**UDP-glucose 6-dehydrogenase 4 (UGD4), Arabidopsis thaliana**

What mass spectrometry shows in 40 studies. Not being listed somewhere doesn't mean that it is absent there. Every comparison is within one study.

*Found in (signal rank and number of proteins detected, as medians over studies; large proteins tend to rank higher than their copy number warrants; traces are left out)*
root	rank 920 of 5700 (6 studies, 170 to 1200)
seedling (Arabidopsis thaliana with Actinacidiphila bryophytorum)	rank 740 of 2400 (1 study)
seedling (Arabidopsis thaliana with Actinacidiphila cocklensis)	rank 760 of 2400 (1 study)
seedling	rank 1300 of 4200 (16 studies, middle half 980 to 1800)
mature pollen	rank 1300 of 3700 (1 study)
rosette	rank 1300 of 3800 (3 studies, 990 to 1800)
shoot	rank 1600 of 4400 (5 studies, 1400 to 2300)
leaf epidermis	rank 1600 of 3700 (1 study)
whole plant	rank 1800 of 4600 (4 studies, 1100 to 4600)
seed	rank 1000 of 1400 (1 study)
leaf	rank 1700 of 3200 (2 studies, 1100 to 2300)
leaf epidermis (Arabidopsis thaliana with Fusarium graminearum)	rank 2000 of 3600 (1 study)
cell suspension culture	rank 2400 of 4800 (1 study)

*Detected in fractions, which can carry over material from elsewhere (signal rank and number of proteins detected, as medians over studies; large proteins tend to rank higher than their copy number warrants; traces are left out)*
hypocotyl, cytosol	rank 140 of 2900 (1 study)
cell suspension culture, soluble fraction	rank 1700 of 6000 (1 study)

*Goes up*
seeds of Arabidopsis thaliana accession Col-0 | imbibed (48 h) vs after-ripened seeds, monosomal fraction | 21x (n=3)

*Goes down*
seeds of Arabidopsis thaliana accession Cvi-0 vs seeds of Arabidopsis thaliana accession Col-0 | Cvi-0 vs Col-0, imbibed seeds, monosomal fraction | 27x (n=3)
seeds of Arabidopsis thaliana accession Cvi-0 vs seeds of Arabidopsis thaliana accession Col-0 | Cvi-0 vs Col-0, imbibed seeds, polysomal fraction | 16x (n=3)
whole seedlings of Arabidopsis thaliana Col-0 grown 3 days in the dark | 12 h white light vs 0 h (etiolated) | 1.5x (n=3)
whole seedlings of Arabidopsis thaliana Col-0 grown 3 days in the dark | 24 h white light vs 0 h (etiolated) | 2.3x (n=3)
whole seedlings of Arabidopsis thaliana Col-0 grown 3 days in the dark | 48 h white light vs 0 h (etiolated) | 3.2x (n=3)
whole seedlings of Arabidopsis thaliana Col-0 grown 3 days in the dark | 72 h white light vs 0 h (etiolated) | 3.7x (n=3)
whole seedlings of Arabidopsis thaliana Col-0 grown 3 days in the dark | 96 h white light vs 0 h (etiolated) | 4x (n=3)
12-day-old Arabidopsis thaliana seedlings | snap33-1 mutant vs wild type | 1.6x (n=3)
whole Arabidopsis thaliana plants | var1-1 mutant vs wild type, under cold stress at 12 °C | 2.9x (n=3)
Arabidopsis thaliana Col-0 plants | carbon starvation vs control with carbon | 1.6x (n=4)
Arabidopsis thaliana plants | carbon starvation vs control with carbon, in atg5 knockout | 2.1x (n=4)
Arabidopsis thaliana plants | carbon starvation vs control with carbon, in atg7 knockout | 1.8x (n=4)

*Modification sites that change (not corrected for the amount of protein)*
K59 ubiquitination (K-ε-GG) (Q9FM01): 10-day-old Arabidopsis thaliana seedlings | dexamethasone (10 µM, 6 h, VND7 induction) vs mock, in VND7-VP16-GR line | 2.3x lower (n=4)